Title: AF4/FMR2 family member 1 (AFF1) in Homo sapiens [P51825]

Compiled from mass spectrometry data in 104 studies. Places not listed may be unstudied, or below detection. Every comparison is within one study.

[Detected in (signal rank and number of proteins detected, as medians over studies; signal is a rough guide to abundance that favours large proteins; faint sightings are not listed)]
- T-ALL cells [rank 1300 of 7500 (1 study)]
- T-REx-293 cells [rank 2100 of 8900 (1 study)]
- skeletal muscle [rank 1700 of 5100 (1 study)]
- AMO-1 cells [rank 2100 of 5300 (1 study)]
- HEK293 Flp-In cells [rank 2700 of 8400 (1 study)]
- SEM cells [rank 2900 of 8100 (1 study)]
- fibroblasts [rank 3000 of 7600 (1 study)]
- OCI-AML2 cells [rank 2800 of 5200 (2 studies, 1400 to 4100)]
- NCI-H929 cells [rank 3600 of 8500 (1 study)]
- RKO cells [rank 3500 of 7300 (1 study)]
- SW1463 cells [rank 3900 of 8600 (1 study)]
- cultured cancer cells [rank 3900 of 8300 (1 study)]
- MIA PaCa-2 cells [rank 4000 of 8600 (1 study)]
- JJN-3 cells [rank 3900 of 8400 (1 study)]
- HFFF-TERT fibroblasts (Homo sapiens with Human betaherpesvirus 5) [rank 3800 of 7800 (1 study)]
- WM239A cells [rank 3900 of 7200 (1 study)]
- VCaP cells [rank 3900 of 7100 (1 study)]
- NB1 cells [rank 3900 of 6700 (1 study)]
- trophectoderm-like cells [rank 4500 of 8600 (1 study)]
- cultured breast cell line [rank 4100 of 6900 (1 study)]
- embryoid bodies [rank 4800 of 9500 (1 study)]
- HEK293 cells [rank 4500 of 8100 (3 studies, 4300 to 7600)]
- HaCaT cells (Homo sapiens with Human alphaherpesvirus 1) [rank 4000 of 6600 (1 study)]
- HEK293T cells [rank 4500 of 7900 (4 studies, 3100 to 7000)]
- MM.1S cells [rank 4000 of 6500 (2 studies, 3200 to 4900)]
- K562 cells [rank 4300 of 7300 (6 studies, 3300 to 4900)]
- foreskin fibroblasts [rank 4800 of 9000 (1 study)]
- THP-1 cells [rank 3900 of 5900 (3 studies, 2500 to 3900)]
- Huh7 cells [rank 4700 of 8500 (2 studies, 2800 to 6500)]
- NCI-H2030 cells [rank 4500 of 7900 (1 study)]
- KBM-7 cells [rank 4400 of 7500 (1 study)]
- mesenchymal stem cells [rank 4000 of 6300 (1 study)]
- NALM-6 cells [rank 4600 of 8100 (1 study)]
- HaCaT cells [rank 4200 of 6600 (1 study)]
- SK-N-BE(2) cells [rank 4500 of 7600 (1 study)]
- K029A cells [rank 4200 of 6600 (1 study)]
- iPSC-derived cardiomyocytes [rank 5500 of 11000 (1 study)]
- RS4;11 cells [rank 4000 of 5800 (1 study)]
- A549 cells [rank 4200 of 6200 (1 study)]
- RC-K8 cells [rank 4700 of 7800 (1 study)]
- SK-MEL-2 cells [rank 4300 of 6600 (1 study)]
- MV4-11 cells [rank 5000 of 8400 (2 studies, 4400 to 5500)]
- Flp-In T-REx 293 cells [rank 5000 of 8300 (1 study)]
- PSN1 cells [rank 5200 of 8900 (1 study)]
- NCI-H660 cells [rank 5400 of 9500 (1 study)]
- CD34+ hematopoietic stem/progenitor cells [rank 4700 of 7000 (1 study)]
- LPS141 cells [rank 5100 of 8200 (1 study)]
- Jurkat cells [rank 4900 of 7500 (1 study)]
- U937 cells [rank 4800 of 7300 (1 study)]
- OPM-2 cells [rank 5100 of 8100 (1 study)]
- BT-20 cells [rank 5100 of 8100 (1 study)]
- induced pluripotent stem cells [rank 5100 of 7800 (5 studies, 2800 to 5300)]
- hESC-derived organoids [rank 4900 of 7200 (1 study)]
- embryonic stem cells [rank 5600 of 9000 (1 study)]
- GAMG cells [rank 5100 of 7400 (1 study)]
- NCI-H1975 cells [rank 5400 of 7900 (1 study)]
- SK-MEL-28 cells [rank 6400 of 11000 (1 study)]
- SK-MEL-147 cells [rank 5500 of 8000 (1 study)]
- HepG2 cells [rank 5600 of 8200 (2 studies, 5500 to 5700)]
- HT-1080 cells [rank 5900 of 8900 (1 study)]
- prostate cancer cells [rank 6300 of 9600 (1 study)]
- Merkel cell carcinoma xenograft tumor (Homo sapiens with Mus musculus) [rank 7000 of 11000 (1 study)]
- 1321N1 cells [rank 7200 of 11000 (1 study)]
- HCT116 cells [rank 7300 of 11000 (1 study)]

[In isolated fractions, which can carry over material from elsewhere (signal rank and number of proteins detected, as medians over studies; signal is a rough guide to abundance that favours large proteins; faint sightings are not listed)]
- Huh7 cells, nucleus [rank 980 of 4200 (1 study)]

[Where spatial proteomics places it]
- nucleus [NCI-H1975 cells, NCI-H2009 cells, HEK293 cells]
- nucleus/chromatin [U2OS cells]

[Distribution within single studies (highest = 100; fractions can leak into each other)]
- COG-LL-394h cells 100, ALL-PO cells 94, SEM cells 86, KARPAS-45 cells 76, down to Jurkat cells 31

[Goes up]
- FBL knockdown vs scrambled control, 48 h — cultured human cells — 1.4x (n=3)
- WEHI-092 (10 µM, 6 h) vs DMSO — human DLD-1 colorectal cancer cells — 1.5x (n=5)
- WEHI-092 (6 h) vs DMSO — human DLD-1 colorectal adenocarcinoma cells — 1.5x (n=5)
- embryoid body differentiation vs undifferentiated stem cells — embryoid bodies differentiated from human HS980 embryonic stem cells vs human HS980 embryonic stem cells — 1.4x (n=3)
- BRG1 knockout after 8 months vs early time point — human HCT116 colorectal cancer cells — 1.7x (n=2)
- chronic heat stress 39 °C for 1 day vs 37 °C, wild type — human HEK293T cells — 2x (n=3)
- MG132 (from 2 h after infection) vs no MG132, in vaccinia virus infection at 12 h — human HFFF-TERT fibroblasts — 1.5x (n=3)
- elesclomol with CuCl2 vs vehicle (DMSO) — human HT-1080 fibrosarcoma cells — 1.3x (n=3)
- 8 uM Bortezomib (4 h) vs untreated, proliferative cells — human IMR90 lung fibroblasts — 1.8x (n=4)
- 8 uM Bortezomib (4 h) vs untreated, senescent cells — human IMR90 lung fibroblasts — 2x (n=4)
- day 14 of neuronal differentiation vs undifferentiated iPSCs — human KOLF2.1J iPSCs differentiated into neurons in culture — 2.3x (n=5)
- large cell neuroendocrine carcinoma vs adenocarcinoma — early-stage non-small cell lung cancer tumours — 1.4x (n=10)
- A-83-01 vs no inhibitor, both with TGFb — human LX2 hepatic stellate cells — 1.5x (n=3)
- ZNF217 knockout vs wild type — human RC-K8 lymphoma cell clones — 1.3x (n=4)
- differentiation for 10 days vs undifferentiated, wild type — human SH-SY5Y neuroblastoma cells — 1.6x (n=3)

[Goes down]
- influenza A virus infection (18 h) vs mock — human A549 cells — quantified only in mock (n=3)
- EBV infection (2 days) vs uninfected — primary B cells isolated from human peripheral blood and cultured — 1.4x (n=3)
- CB039 (24 h) vs DMSO — human HCT-116 colon cancer cells — 1.6x (n=4)
- miR-34a vs negative control siRNA — human HEK293T cells — 1.4x (n=5)
- cysteine-free medium vs complete medium (24 h) — human HEK293T cells — 1.6x (n=4)
- MLN4924 vs DMSO in complete medium — human HEK293T cells — 1.6x (n=4)
- acetaminophen vs DMSO vehicle — human HepG2 hepatoma cells — 2.4x (n=3)
- day 7 of neuronal induction vs undifferentiated iPSCs — human iPSC-derived cells carrying doxycycline-inducible NGN2, cultured feeder-free — quantified only in iPSC (n=3)
- day 14 of neuronal induction vs undifferentiated iPSCs — human iPSC-derived cells carrying doxycycline-inducible NGN2, cultured feeder-free — quantified only in iPSC (n=3)
- day 17 of differentiation vs day 0 — human induced pluripotent stem cells differentiated into keratinocytes in culture — 2.6x (n=5)
- chronic BRAF-inhibitor resistant vs parental, both DMSO-treated — human K029A melanoma cells — 3.3x (n=3)
- compound T (48 h) vs DMSO — human LNCaP cells — 1.8x (n=3)
- palbociclib (7 days) vs DMSO, serum-free medium for the last 24 h — human MDA-MB-231 breast cancer cells — 1.3x (n=3)
- radioresistant vs parental (radiosensitive) — human MDA-MB-231 triple-negative breast cancer cells — 2.1x (n=3)
- DOT1L inhibitor plus EZH2 inhibitor vs DMSO — human OCI-Ly18 diffuse large B cell lymphoma cells — 3.5x (n=4)
- wheldone (1 µM, 24 h) vs DMSO — human OVCAR3 ovarian cancer cells — 2.1x (n=3)
- RMC-7977 (168 h) vs DMSO — human PANC-1 pancreatic cancer cells — 1.7x (n=3)
- 1 nM R1881 for 14 h vs DMSO — human VCaP prostate cancer cells after 2 days in hormone-deprived medium — 1.5x (n=3)

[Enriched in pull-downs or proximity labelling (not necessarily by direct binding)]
- BRD9-TurboID vs mCherry-TurboID control — streptavidin pull-downs of biotinylated proteins from human A549 cells expressing BRD9-TurboID vs streptavidin pull-downs of biotinylated proteins from human A549 cells expressing mCherry-TurboID — 17x (n=3)
- full-length RNPS1-TurboID vs NLS-TurboID control — streptavidin pull-downs of biotinylated proteins from human HEK293 Flp-In T-REx cells expressing FLAG-TurboID constructs — quantified only in RNPS1 full-length (n=4)
- GFP-USP7 pull-down vs GFP alone — anti-GFP pull-downs from human K562 cells — quantified only in GFP-USP7 (n=3)
- IRF9-TurboID vs TurboID-GFP, both with IFN-α2 for 120 min — streptavidin pull-downs of biotinylated proteins from human MRC-5/hTERT lung fibroblasts expressing TurboID fusions — quantified only in IRF9 120 min (n=3)
- STAT1-TurboID vs TurboID-GFP, both with IFN-α2 for 20 min — streptavidin pull-downs of biotinylated proteins from human MRC-5/hTERT lung fibroblasts expressing TurboID fusions — quantified only in STAT1 20 min (n=3)
- TurboID-TAp53β pull-down vs TurboID alone — streptavidin pull-downs from human U2OS Flp-In T-REx cells expressing TurboID fusions, induced with tetracycline for 24 h — quantified only in TAp53β (n=3)
- TurboID-Δ133p53β pull-down vs TurboID alone — streptavidin pull-downs from human U2OS Flp-In T-REx cells expressing TurboID fusions, induced with tetracycline for 24 h — quantified only in Δ133p53β (n=3)
- TurboID-Δ40p53α pull-down vs TurboID alone — streptavidin pull-downs from human U2OS Flp-In T-REx cells expressing TurboID fusions, induced with tetracycline for 24 h — quantified only in Δ40p53α (n=3)
- MCL1 pull-down vs control IgG, in control siRNA cells — immunoprecipitates from human U2OS cells — quantified only in MCL1 IP, control siRNA (n=3)
- MCL1 pull-down vs control IgG, in HUWE1 siRNA cells — immunoprecipitates from human U2OS cells — quantified only in MCL1 IP, HUWE1 knockdown (n=3)

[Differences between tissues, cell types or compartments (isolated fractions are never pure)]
- nucleus vs cytosol, resting cells — Homo sapiens CD4+ T cells — 4.5x higher (n=3)
- foreskin fibroblasts vs H9 embryonic stem cells — Homo sapiens — 1.6x higher (n=3)
- nuclear fraction vs cytoplasmic fraction — Homo sapiens HEK293F cells — quantified only in nucleus input (n=4)

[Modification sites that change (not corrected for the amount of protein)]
- K569 acetylation (P51825): MS-275 (3 µM, 24 h) vs untreated — human HAP1 cells — 2x higher (n=3)
- K603 acetylation (P51825): MS-275 (3 µM, 24 h) vs untreated — human HAP1 cells — 1.3x higher (n=3)
- S206 phosphorylation (P51825): 10% serum (10 min) vs untreated — human cardiac myocytes (HCM) in culture — 2.6x lower (n=4)
- S206 phosphorylation (P51825): 10% serum (10 min) vs untreated — human ML-1 cells — 1.7x lower (n=4)
- S206 phosphorylation (P51825): SCF (8 min) vs untreated — human skin-derived mast cells cultured from skin — quantified only in SCF 8 min (n=3)
- S206 phosphorylation (P51825): SCF (30 min) vs untreated — human skin-derived mast cells cultured from skin — quantified only in SCF 30 min (n=3)
- S206 phosphorylation (P51825): SCF (8 min) vs untreated — human skin-derived mast cells cultured from foreskin tissue — quantified only in SCF 8 min (n=3)
- S206 phosphorylation (P51825): SCF (30 min) vs untreated — human skin-derived mast cells cultured from foreskin tissue — quantified only in SCF 30 min (n=3)
- S212 phosphorylation (P51825): 10% serum (10 min) vs untreated — human cardiac myocytes (HCM) in culture — 2.6x lower (n=4)
- S212 phosphorylation (P51825): 10% serum (10 min) vs untreated — human ML-1 cells — 1.6x lower (n=4)
- S245 phosphorylation (P51825): LB-100 (4 µM, 12 h) vs untreated — human SW-480 colorectal adenocarcinoma cells — 2.8x lower (n=4)
- S307 phosphorylation (P51825): 10% serum (10 min) vs untreated — human BT-474 cells — 4.2x higher (n=4)
- S307 phosphorylation (P51825): 10% serum (10 min) vs untreated — human ML-1 cells — 1.8x lower (n=4)
- S588 phosphorylation (P51825): CT45 siRNA vs control siRNA, carboplatin — human 59M ovarian cancer cells — 1.5x lower (n=4)
- S588 phosphorylation (P51825): vvDD-IL2 vaccinia virus infection vs mock — human PANC-1 pancreatic carcinoma cells — 1.3x higher (n=4)
- S588 phosphorylation (P51825): LB-100 (4 µM, 12 h) vs untreated — human SW-480 colorectal adenocarcinoma cells — 2.1x lower (n=4)
- S750 phosphorylation (P51825): HBSS starvation (1 h) vs fed DMEM — human A549 cells — 1.8x lower (n=6)
- S750 phosphorylation (P51825): 10% serum (10 min) vs untreated — human cardiac myocytes (HCM) in culture — 2.4x lower (n=4)
- S750 phosphorylation (P51825): hydrocortisone (2.75 µM, 48 h) vs vehicle — human H1944 lung adenocarcinoma cells grown after hormone deprivation — 2.8x higher (n=3)
- S750 phosphorylation (P51825): vvDD-IL2 vaccinia virus infection vs mock — human PANC-1 pancreatic carcinoma cells — 1.4x higher (n=4)
- T372 phosphorylation (P51825): 10% serum (10 min) vs untreated — human ML-1 cells — 45x lower (n=4)
- T376 phosphorylation (P51825): 10% serum (10 min) vs untreated — human DLD-1 cells — 3.1x higher (n=4)
- T376 phosphorylation (P51825): 10% serum (10 min) vs untreated — human HaCaT cells — 5.6x higher (n=4)
- T376 phosphorylation (P51825): 10% serum (10 min) vs untreated — human ML-1 cells — 2.3x higher (n=4)